SHC-transforming protein 3 (Shc3) in Mus musculus

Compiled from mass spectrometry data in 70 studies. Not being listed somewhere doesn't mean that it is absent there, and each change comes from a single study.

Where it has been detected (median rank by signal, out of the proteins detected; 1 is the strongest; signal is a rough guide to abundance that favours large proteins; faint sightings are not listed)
kidney glomerulus	rank 980 of 8800 (1 study)
thalamus	rank 2100 of 8800 (1 study)
nucleus accumbens	rank 1700 of 5400 (1 study)
primary neurons	rank 2700 of 9200 (1 study)
midbrain	rank 2100 of 5100 (1 study)
prefrontal cortex	rank 2500 of 6200 (3 studies, 2400 to 2800)
hypothalamus	rank 2800 of 6300 (3 studies, 2600 to 4500)
cerebral cortex	rank 3200 of 6700 (8 studies, middle half 2200 to 3500)
cortical neurons	rank 3000 of 5900 (4 studies, 1600 to 3600)
corpus callosum	rank 2800 of 5100 (2 studies, 2600 to 3100)
striatum	rank 3000 of 5700 (7 studies, 2000 to 3500)
brain	rank 3100 of 6100 (21 studies, middle half 2800 to 3300)
spinal cord	rank 3400 of 6900 (1 study)
hippocampus	rank 3100 of 5500 (16 studies, middle half 2600 to 3500)
brain endothelial cells	rank 3200 of 5500 (1 study)
cortical neurons (Mus musculus with West Nile virus)	rank 3100 of 4800 (1 study)
hippocampal neurons	rank 4000 of 7300 (2 studies, 3700 to 4400)
cortex	rank 4400 of 6700 (1 study)
kidney	rank 7000 of 11000 (1 study)

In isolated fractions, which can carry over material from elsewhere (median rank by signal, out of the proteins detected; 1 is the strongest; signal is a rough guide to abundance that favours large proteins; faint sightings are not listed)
cerebral cortex, synaptoneurosomes	rank 1500 of 8600 (1 study)

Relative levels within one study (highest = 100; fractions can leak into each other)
liver 100, brain 77, kidney 24
striatum 100, frontal cortex 93, tectum 83, hippocampus 78, down to cerebellum 28

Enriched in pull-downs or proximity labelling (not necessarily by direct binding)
anti-AP-2 alpha and control IgG immunoprecipitates from cerebellum of 8-week-old wild-type mice; AP-2 alpha immunoprecipitation vs control IgG immunoprecipitation: quantified only in AP-2 alpha IP (n=4)
biotinylated proteins captured from hippocampal CA1 pyramidal neurons of mice; PSD95 intrabody-TurboID vs control TurboID, wild-type mice, 1 month: 3.4-fold (n=4)
biotinylated proteins captured from hippocampal CA1 pyramidal neurons of mice; PSD95 intrabody-TurboID vs control TurboID, AppNL-G-F mice, 1 month: 3.4-fold (n=4)
biotinylated proteins captured from hippocampal CA1 pyramidal neurons of mice; PSD95 intrabody-TurboID vs control TurboID, wild-type mice, 6 months: 3.1-fold (n=4)
biotinylated proteins captured from hippocampal CA1 pyramidal neurons of mice; PSD95 intrabody-TurboID vs control TurboID, AppNL-G-F mice, 6 months: 2.9-fold (n=4); this study has 2 more such comparisons
streptavidin pull-downs from somatosensory cortex of Sim1-Cre mice (layer 5 PT neurons); PSD-targeted TurboID vs no TurboID: 2.4-fold (n=2)
streptavidin pull-downs of APEX2-biotinylated proteins from the striatum of adult mice with Anxa1-Cre-targeted dopamine axons; Anxa1-Cre APEX2 pull-down vs Cre-negative control, Lrrk2 G2019S vehicle: quantified only in G2019S vehicle (n=3)

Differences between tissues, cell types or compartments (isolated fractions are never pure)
Mus musculus; cerebellum vs frontal cortex: 3.4-fold lower (n=8)
Mus musculus; kidney vs brain: 3.2-fold lower (n=2)

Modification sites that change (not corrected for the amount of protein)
T268 phosphorylation (Q61120): cortex of 4-6 week-old mice; TrkC D240A;D242A knock-in vs wild type: 1.3-fold higher (n=4)